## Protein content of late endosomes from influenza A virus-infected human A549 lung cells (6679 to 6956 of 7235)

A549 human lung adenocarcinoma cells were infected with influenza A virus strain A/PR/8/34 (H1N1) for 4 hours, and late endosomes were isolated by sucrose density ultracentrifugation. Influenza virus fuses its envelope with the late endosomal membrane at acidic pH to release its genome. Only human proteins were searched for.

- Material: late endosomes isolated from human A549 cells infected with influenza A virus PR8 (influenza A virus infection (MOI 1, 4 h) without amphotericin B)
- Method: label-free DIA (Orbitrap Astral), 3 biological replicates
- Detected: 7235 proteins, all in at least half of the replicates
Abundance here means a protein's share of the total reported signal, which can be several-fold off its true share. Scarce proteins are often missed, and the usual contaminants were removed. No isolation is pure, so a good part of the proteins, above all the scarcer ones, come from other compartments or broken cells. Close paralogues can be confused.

| rank | gene | share (ppm) | detected in | annotated in |
| --- | --- | --- | --- | --- |
| 6679 | ETNK1 | 2.9 | 3/3 | cytoplasm |
| 6680 | NPTX1 | 2.9 | 2/3 | secreted and cytoplasmic vesicle |
| 6681 | CARD19 | 2.9 | 3/3 | nucleus and endoplasmic reticulum |
| 6682 | SERPINI1 | 2.9 | 3/3 | secreted and cytoplasmic vesicle |
| 6683 | MAP4K2 | 2.9 | 3/3 | cytoplasm and basolateral cell membrane |
| 6684 | SPG7 | 2.9 | 3/3 | mitochondrion |
| 6685 | BFSP1 | 2.9 | 2/3 | cell membrane and cytoplasm |
| 6686 | TNK2 | 2.9 | 3/3 | cell membrane and nucleus |
| 6687 | BTN3A2 | 2.9 | 2/3 | cell membrane |
| 6688 | B4DYS3 | 2.9 | 3/3 |  |
| 6689 | REPIN1 | 2.9 | 3/3 | nucleus and cytoplasm |
| 6690 | TSPYL5 | 2.9 | 3/3 |  |
| 6691 | UPRT | 2.9 | 2/3 | cytoplasm and nucleus |
| 6692 | SAC3D1 | 2.9 | 2/3 | cytoplasm and cytoskeleton |
| 6693 | CHRM3 | 2.9 | 3/3 | cell membrane and postsynaptic cell membrane |
| 6694 | IP6K1 | 2.9 | 2/3 | cytoplasm and nucleus |
| 6695 | ZC3H14 | 2.9 | 3/3 | nucleus and cytoplasm |
| 6696 | SDAD1 | 2.9 | 3/3 | nucleus and nucleolus |
| 6697 | MICU1 | 2.9 | 3/3 | mitochondrion |
| 6698 | F2R | 2.9 | 3/3 | cell membrane |
| 6699 | MELK | 2.9 | 2/3 | cell membrane |
| 6700 | MRPL35 | 2.9 | 2/3 | mitochondrion |
| 6701 | SLC24A4 | 2.9 | 3/3 | cell membrane and cytoplasm |
| 6702 | NRSN2 | 2.9 | 3/3 | membrane |
| 6703 | UBXN7 | 2.9 | 3/3 | nucleus |
| 6704 | ERCC6 | 2.9 | 3/3 | nucleus and chromosome |
| 6705 | GAMT | 2.9 | 3/3 |  |
| 6706 | NEK7 | 2.8 | 3/3 | nucleus and cytoplasm |
| 6707 | WIPI1 | 2.8 | 3/3 | Golgi and endosome |
| 6708 | FLJ00080 | 2.8 | 3/3 |  |
| 6709 | ACSS1 | 2.8 | 3/3 | mitochondrion |
| 6710 | FBXO45 | 2.8 | 3/3 | secreted and postsynaptic cell membrane |
| 6711 | APBB1 | 2.8 | 3/3 | cell membrane and cytoplasm |
| 6712 | RPS26 | 2.8 | 3/3 | cytoplasm and cytosol |
| 6713 | SCAI | 2.8 | 3/3 | membrane and nucleus |
| 6714 | CDYL | 2.8 | 3/3 | nucleus and chromosome |
| 6715 | ARFGAP3 | 2.8 | 2/3 | cytoplasm and Golgi |
| 6716 | FMN2 | 2.8 | 3/3 | cytoplasm and cytoskeleton |
| 6717 | ANGPTL4 | 2.8 | 3/3 | secreted and extracellular space |
| 6718 | NOP14 | 2.8 | 3/3 | nucleus and nucleolus |
| 6719 | SSBP4 | 2.8 | 3/3 | nucleus |
| 6720 | PPM1L | 2.8 | 3/3 | membrane |
| 6721 | GK | 2.8 | 2/3 | mitochondrion and nucleus |
| 6722 | TTMP | 2.8 | 2/3 | endoplasmic reticulum and cell membrane |
| 6723 | KIAA1191 | 2.8 | 2/3 | cytoplasm |
| 6724 | CEP85 | 2.8 | 3/3 | cytoplasm and cytoskeleton |
| 6725 | APBB2 | 2.8 | 3/3 | endoplasmic reticulum and Golgi |
| 6726 | AKAP17A | 2.8 | 2/3 | nucleus |
| 6727 | SH3RF2 | 2.8 | 2/3 | nucleus |
| 6728 | SKA2 | 2.8 | 2/3 | cytoplasm and cytoskeleton |
| 6729 | ADH1B | 2.8 | 2/3 | cytoplasm |
| 6730 | TIMM10B | 2.8 | 3/3 | mitochondrion |
| 6731 | JUND | 2.8 | 3/3 | nucleus |
| 6732 | SLC66A2 | 2.8 | 2/3 | membrane |
| 6733 | ZNF609 | 2.8 | 2/3 | nucleus |
| 6734 | RASSF7 | 2.8 | 3/3 | cytoplasm and cytoskeleton |
| 6735 | MED14 | 2.8 | 2/3 | nucleus |
| 6736 | NDUFB7 | 2.8 | 3/3 | mitochondrion |
| 6737 | POLR2I | 2.8 | 3/3 | nucleus and nucleolus |
| 6738 | PTOV1 | 2.7 | 3/3 | cytoplasm and nucleus |
| 6739 | UBXN8 | 2.7 | 3/3 | endoplasmic reticulum |
| 6740 | TBC1D13 | 2.7 | 3/3 | membrane and cytoplasm |
| 6741 | GPR176 | 2.7 | 3/3 | cell membrane |
| 6742 | MT-CO3 | 2.7 | 3/3 | mitochondrion |
| 6743 | CTNNAL1 | 2.7 | 2/3 | cytoplasm and cytoskeleton |
| 6744 | ZC2HC1A | 2.7 | 3/3 |  |
| 6745 | PMPCB | 2.7 | 2/3 | mitochondrion |
| 6746 | PPAN | 2.7 | 3/3 | nucleus and nucleolus |
| 6747 | PHLPP1 | 2.7 | 3/3 | cytoplasm and membrane |
| 6748 | INTS6 | 2.7 | 3/3 | nucleus and chromosome |
| 6749 | PXMP3 | 2.7 | 3/3 |  |
| 6750 | CNOT6L | 2.7 | 3/3 | cytoplasm and nucleus |
| 6751 | DENND2B | 2.7 | 2/3 | cytoplasm and cell cortex |
| 6752 | IFT20 | 2.7 | 3/3 | Golgi and cytoplasm |
| 6753 | RPF2 | 2.7 | 3/3 | nucleus and nucleolus |
| 6754 | HOOK1 | 2.7 | 3/3 | cytoplasm and cytoskeleton |
| 6755 | ACTR3B | 2.7 | 3/3 | cytoplasm and cytoskeleton |
| 6756 | BUD23 | 2.7 | 3/3 | nucleus and nucleoplasm |
| 6757 | SYNPO2 | 2.7 | 3/3 | nucleus and cytoplasm |
| 6758 | TMEM62 | 2.7 | 3/3 | membrane |
| 6759 | SPIN1 | 2.7 | 3/3 | nucleus and nucleolus |
| 6760 | PITPNM1 | 2.7 | 3/3 | cytoplasm and Golgi |
| 6761 | C2CD3 | 2.7 | 3/3 | cytoplasm and cytoskeleton |
| 6762 | FZD8 | 2.7 | 2/3 | membrane and Golgi |
| 6763 | LENG8 | 2.7 | 3/3 |  |
| 6764 | MPHOSPH6 | 2.7 | 3/3 | nucleus and nucleolus |
| 6765 | APAF1 | 2.7 | 2/3 | cytoplasm |
| 6766 | SASH1 | 2.7 | 3/3 | cytoplasm |
| 6767 | ABL1 | 2.7 | 3/3 | cytoplasm and cytoskeleton |
| 6768 | B7Z506 | 2.7 | 3/3 |  |
| 6769 | POU2F2/POU2F1/POU2F3 | 2.7 | 2/3 | cytoplasm and nucleus |
| 6770 | TMEM221 | 2.7 | 3/3 | membrane |
| 6771 | EIF4ENIF1 | 2.6 | 3/3 | cytoplasm and p-body |
| 6772 | LARP6 | 2.6 | 3/3 | cytoplasm and nucleus |
| 6773 | AXIN2 | 2.6 | 2/3 | cytoplasm |
| 6774 | PARP12 | 2.6 | 3/3 | nucleus and Golgi |
| 6775 | SIDT1 | 2.6 | 3/3 | membrane |
| 6776 | DIRAS1 | 2.6 | 3/3 | cell membrane |
| 6777 | B3GLCT | 2.6 | 2/3 | endoplasmic reticulum |
| 6778 | PHAF1 | 2.6 | 3/3 | cytoplasm and preautophagosomal structure |
| 6779 | RNF150 | 2.6 | 3/3 | membrane |
| 6780 | TGIF1 | 2.6 | 3/3 | nucleus |
| 6781 | IFT172 | 2.6 | 3/3 | cell projection and cilium |
| 6782 | ERICH1 | 2.6 | 3/3 |  |
| 6783 | TIA1 | 2.6 | 2/3 | nucleus and cytoplasm |
| 6784 | CCDC59 | 2.6 | 3/3 | nucleus |
| 6785 | A8K2L6 | 2.6 | 3/3 |  |
| 6786 | SPATA33 | 2.6 | 3/3 | cytoplasm and cytosol |
| 6787 | ZC3H4 | 2.6 | 3/3 | chromosome |
| 6788 | CALHM2 | 2.6 | 3/3 | cell membrane |
| 6789 | POLR3D | 2.6 | 3/3 | nucleus |
| 6790 | HNRPA3 | 2.6 | 3/3 |  |
| 6791 | ALG6 | 2.6 | 2/3 | endoplasmic reticulum |
| 6792 | ZC3HC1 | 2.6 | 3/3 | nucleus |
| 6793 | ARHGAP10 | 2.6 | 3/3 | cytoplasm and perinuclear region |
| 6794 | CRACD | 2.6 | 3/3 | cytoplasm and cytosol |
| 6795 | MAP7D3 | 2.6 | 3/3 | cytoplasm and cytoskeleton |
| 6796 | CYB5R4 | 2.6 | 2/3 | endoplasmic reticulum |
| 6797 | LRRN2 | 2.6 | 2/3 | membrane |
| 6798 | AATF | 2.6 | 3/3 | nucleus and nucleolus |
| 6799 | RANBP6 | 2.6 | 3/3 | cytoplasm and nucleus |
| 6800 | RILP | 2.6 | 3/3 | late endosome membrane and lysosome |
| 6801 | ABCB8 | 2.6 | 3/3 | mitochondrion |
| 6802 | APTX | 2.6 | 3/3 | nucleus and nucleoplasm |
| 6803 | CXCL16 | 2.6 | 3/3 | cell membrane and secreted |
| 6804 | EDRF1 | 2.6 | 3/3 | nucleus |
| 6805 | HCN2 | 2.6 | 3/3 | cell membrane |
| 6806 | MTMR12 | 2.5 | 3/3 | cytoplasm and sarcoplasmic reticulum |
| 6807 | DIAPH3 | 2.5 | 2/3 | cytoplasm and nucleus |
| 6808 | ARSD | 2.5 | 3/3 | lysosome |
| 6809 | AHI1 | 2.5 | 3/3 | cytoplasm and cytoskeleton |
| 6810 | TFPT | 2.5 | 3/3 | nucleus |
| 6811 | TEC | 2.5 | 3/3 | cytoplasm and cell membrane |
| 6812 | SLC25A14 | 2.5 | 3/3 | mitochondrion |
| 6813 | NIPBL | 2.5 | 3/3 | nucleus and chromosome |
| 6814 | RPRD1A | 2.5 | 3/3 | nucleus |
| 6815 | NOS1AP | 2.5 | 2/3 | cell projection and filopodium |
| 6816 | C1QL4 | 2.5 | 3/3 | secreted |
| 6817 | MTMR14 | 2.5 | 3/3 | cytoplasm |
| 6818 | OARD1 | 2.5 | 3/3 | nucleus and nucleoplasm |
| 6819 | RSRC2 | 2.5 | 3/3 |  |
| 6820 | MB2 | 2.5 | 2/3 |  |
| 6821 | TRIM37 | 2.5 | 2/3 | chromosome and cytoplasm |
| 6822 | MORF4L1 | 2.5 | 2/3 | nucleus |
| 6823 | ERC2 | 2.5 | 3/3 | cytoplasm and synapse |
| 6824 | CAPN15 | 2.5 | 3/3 |  |
| 6825 | SMG7 | 2.5 | 2/3 | cytoplasm and nucleus |
| 6826 | ASRGL1 | 2.5 | 2/3 | cytoplasm |
| 6827 | PLPPR3 | 2.5 | 2/3 | membrane |
| 6828 | SPOUT1 | 2.5 | 2/3 | cytoplasm and cytoskeleton |
| 6829 | SLC25A21 | 2.5 | 3/3 | mitochondrion |
| 6830 | ULK2 | 2.5 | 3/3 | cytoplasmic vesicle membrane |
| 6831 | MAX | 2.5 | 2/3 | nucleus and cell projection |
| 6832 | MTIF2 | 2.5 | 3/3 | mitochondrion |
| 6833 | PCOLCE2 | 2.5 | 2/3 | secreted |
| 6834 | FNBP4 | 2.5 | 2/3 |  |
| 6835 | ERCC4 | 2.5 | 2/3 | nucleus and chromosome |
| 6836 | SNN | 2.5 | 3/3 | mitochondrion |
| 6837 | TRAF6 | 2.5 | 3/3 | cytoplasm and cell cortex |
| 6838 | SPTY2D1 | 2.5 | 3/3 | nucleus and nucleolus |
| 6839 | ASCC1 | 2.5 | 3/3 | nucleus |
| 6840 | FAM193A | 2.5 | 3/3 |  |
| 6841 | NDUFA2 | 2.5 | 3/3 | mitochondrion |
| 6842 | Q9BY48 | 2.5 | 2/3 |  |
| 6843 | LPIN3 | 2.4 | 2/3 | nucleus |
| 6844 | PICK1 | 2.4 | 2/3 | cytoplasm and perinuclear region |
| 6845 | SFSWAP | 2.4 | 3/3 | nucleus |
| 6846 | LAT2 | 2.4 | 3/3 | cell membrane |
| 6847 | S1PR5 | 2.4 | 3/3 | cell membrane |
| 6848 | RPP25 | 2.4 | 3/3 | nucleus and nucleolus |
| 6849 | NCBP3 | 2.4 | 3/3 | nucleus and cytoplasm |
| 6850 | FPGT | 2.4 | 3/3 | cytoplasm |
| 6851 | ASF1A | 2.4 | 3/3 | nucleus and chromosome |
| 6852 | FANCD2 | 2.4 | 3/3 | nucleus |
| 6853 | CDKN2C | 2.4 | 3/3 |  |
| 6854 | GATC | 2.4 | 3/3 | mitochondrion |
| 6855 | LENG1 | 2.4 | 2/3 |  |
| 6856 | CNOT11 | 2.4 | 3/3 | cytoplasm and nucleus |
| 6857 | SHROOM1 | 2.4 | 3/3 | cytoplasm and cytoskeleton |
| 6858 | INTS7 | 2.4 | 2/3 | nucleus and chromosome |
| 6859 | TSPYL1 | 2.4 | 2/3 | nucleus and nucleolus |
| 6860 | FBLN1 | 2.4 | 3/3 | secreted and extracellular space |
| 6861 | ICOSLG | 2.4 | 2/3 | cell membrane |
| 6862 | ZFP36L1 | 2.4 | 3/3 | nucleus and cytoplasm |
| 6863 | ACSM3 | 2.4 | 2/3 | mitochondrion |
| 6864 | BAK1 | 2.4 | 3/3 | mitochondrion |
| 6865 | D2HGDH | 2.4 | 2/3 | mitochondrion |
| 6866 | S1PR1 | 2.3 | 2/3 | cell membrane and endosome |
| 6867 | INTS5 | 2.3 | 2/3 | nucleus and cytoplasm |
| 6868 | CERK | 2.3 | 3/3 | cytoplasm and cell membrane |
| 6869 | TMEM260 | 2.3 | 3/3 | endoplasmic reticulum and membrane |
| 6870 | NOPCHAP1 | 2.3 | 2/3 | nucleus |
| 6871 | UBL7 | 2.3 | 3/3 |  |
| 6872 | HACD1 | 2.3 | 3/3 | endoplasmic reticulum |
| 6873 | DNAAF2 | 2.3 | 2/3 | cytoplasm and dynein axonemal particle |
| 6874 | S100B | 2.3 | 2/3 | cytoplasm and nucleus |
| 6875 | MAEA | 2.3 | 3/3 | cytoplasm and nucleus |
| 6876 | UHRF1 | 2.3 | 3/3 | nucleus |
| 6877 | ARL4A | 2.3 | 3/3 | cell membrane and cytoplasm |
| 6878 | HIVEP2 | 2.3 | 3/3 | nucleus |
| 6879 | TPRN | 2.3 | 3/3 | cell projection and stereocilium |
| 6880 | NGLY1 | 2.3 | 3/3 | cytoplasm |
| 6881 | TP53RK | 2.3 | 3/3 | cytoplasm and nucleus |
| 6882 | RNASEH2A | 2.3 | 3/3 | nucleus |
| 6883 | ESF1 | 2.3 | 2/3 | nucleus and nucleolus |
| 6884 | SUFU | 2.3 | 3/3 | cytoplasm and nucleus |
| 6885 | LYSMD4 | 2.3 | 2/3 | membrane |
| 6886 | TDRD3 | 2.3 | 3/3 | cytoplasm and nucleus |
| 6887 | TIMMDC1 | 2.3 | 3/3 | mitochondrion |
| 6888 | GINS3 | 2.3 | 3/3 | nucleus and chromosome |
| 6889 | AHR | 2.3 | 3/3 | cytoplasm and nucleus |
| 6890 | TMEM120B | 2.3 | 3/3 | nucleus |
| 6891 | AAMP | 2.3 | 3/3 | cell membrane and cytoplasm |
| 6892 | SPATA2L | 2.3 | 3/3 |  |
| 6893 | USP36 | 2.3 | 3/3 | nucleus and nucleolus |
| 6894 | NDUFA8 | 2.3 | 3/3 | mitochondrion |
| 6895 | MEGF9 | 2.3 | 2/3 | membrane |
| 6896 | FAM169A | 2.3 | 2/3 | nucleus |
| 6897 | ARHGAP27 | 2.3 | 2/3 | cytoplasm and membrane |
| 6898 | FBXL17 | 2.3 | 3/3 | cytoplasm and nucleus |
| 6899 | JPH2 | 2.3 | 2/3 | cell membrane and sarcoplasmic reticulum membrane |
| 6900 | CCDC14 | 2.3 | 3/3 | cytoplasm and cytoskeleton |
| 6901 | RAD17 | 2.3 | 3/3 | nucleus and chromosome |
| 6902 | NR2C2AP | 2.3 | 2/3 | nucleus |
| 6903 | LXN | 2.3 | 2/3 | cytoplasm |
| 6904 | RECQL4 | 2.3 | 3/3 | cytoplasm and nucleus |
| 6905 | ADAMTS15 | 2.3 | 3/3 | secreted and extracellular space |
| 6906 | PPP1R35 | 2.3 | 3/3 | cytoplasm and cytoskeleton |
| 6907 | NSMCE2 | 2.3 | 3/3 | nucleus and chromosome |
| 6908 | KANSL2 | 2.2 | 2/3 | nucleus and mitochondrion |
| 6909 | MRAP2 | 2.2 | 2/3 | cell membrane and endoplasmic reticulum |
| 6910 | TBCK | 2.2 | 2/3 | cytoplasm and cytoskeleton |
| 6911 | NPR3 | 2.2 | 3/3 | cell membrane |
| 6912 | GNA14 | 2.2 | 3/3 |  |
| 6913 | ADAM22 | 2.2 | 3/3 | cell membrane and cell projection |
| 6914 | EVI2B | 2.2 | 3/3 | membrane |
| 6915 | FOXRED1 | 2.2 | 3/3 | mitochondrion |
| 6916 | TAGLN3 | 2.2 | 3/3 |  |
| 6917 | PDE4D | 2.2 | 3/3 | apical cell membrane and cytoplasm |
| 6918 | RBM5 | 2.2 | 2/3 | nucleus |
| 6919 | GTPBP6 | 2.2 | 3/3 |  |
| 6920 | TFCP2 | 2.2 | 3/3 | nucleus |
| 6921 | NDUFS6 | 2.2 | 2/3 | mitochondrion |
| 6922 | TARBP2 | 2.2 | 3/3 | cytoplasm and perinuclear region |
| 6923 | TRAF3IP1 | 2.2 | 3/3 | cytoplasm and cytoskeleton |
| 6924 | COBL | 2.2 | 3/3 | cell membrane and cytoplasm |
| 6925 | KRI1 | 2.2 | 2/3 |  |
| 6926 | UBE3B | 2.2 | 3/3 | postsynaptic density |
| 6927 | OLFML2A | 2.2 | 2/3 | secreted |
| 6928 | ENDOG | 2.2 | 3/3 | mitochondrion |
| 6929 | ENGASE | 2.2 | 2/3 | cytoplasm and cytosol |
| 6930 | GSPT2 | 2.2 | 3/3 | cytoplasm |
| 6931 | SEMA3E | 2.2 | 3/3 | secreted |
| 6932 | DCLK2 | 2.2 | 2/3 | cytoplasm and cytoskeleton |
| 6933 | WDR43 | 2.2 | 2/3 | nucleus and nucleolus |
| 6934 | INTS2 | 2.2 | 3/3 | nucleus and cytoplasm |
| 6935 | XRCC3 | 2.2 | 3/3 | nucleus and cytoplasm |
| 6936 | CEP112 | 2.2 | 2/3 | cytoplasm and cytoskeleton |
| 6937 | RDH12 | 2.2 | 2/3 | endoplasmic reticulum |
| 6938 | CHAC2 | 2.1 | 3/3 | cytoplasm and cytosol |
| 6939 | PRPF18 | 2.1 | 2/3 | nucleus |
| 6940 | NKD2 | 2.1 | 3/3 | cell membrane and cytoplasm |
| 6941 | ARHGEF25 | 2.1 | 2/3 | cell membrane and cytoplasm |
| 6942 | PHLPP2 | 2.1 | 3/3 | cytoplasm and membrane |
| 6943 | NPDC1 | 2.1 | 3/3 | membrane |
| 6944 | ZMYM2 | 2.1 | 2/3 | nucleus |
| 6945 | UBR3 | 2.1 | 3/3 | membrane |
| 6946 | PMM1 | 2.1 | 3/3 | cytoplasm |
| 6947 | PML | 2.1 | 2/3 | nucleus and nucleoplasm |
| 6948 | IFT43 | 2.1 | 2/3 | cytoplasm and cytoskeleton |
| 6949 | EEIG1 | 2.1 | 2/3 | nucleus and cytoplasm |
| 6950 | GTF2E2 | 2.1 | 3/3 | nucleus |
| 6951 | MRPL17 | 2.1 | 3/3 | mitochondrion |
| 6952 | ZER1 | 2.1 | 2/3 |  |
| 6953 | PCLAF | 2.1 | 3/3 | nucleus and cytoplasm |
| 6954 | FAM135A | 2.1 | 3/3 |  |
| 6955 | TMEM115 | 2.1 | 2/3 | Golgi |
| 6956 | RHBDD3 | 2.1 | 3/3 | membrane |